**mrpl37 (Large ribosomal subunit protein mL37), Danio rerio**

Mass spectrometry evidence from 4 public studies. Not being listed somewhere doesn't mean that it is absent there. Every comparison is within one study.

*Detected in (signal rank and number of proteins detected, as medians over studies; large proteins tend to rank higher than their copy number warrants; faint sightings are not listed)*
ventricle [no. 1200 of 5000 (1 study)]
atrium [no. 2200 of 5300 (1 study)]
larval trunk [no. 2800 of 5700 (1 study)]
PAC2 cells [no. 3200 of 6400 (1 study)]
liver [no. 3500 of 5200 (1 study)]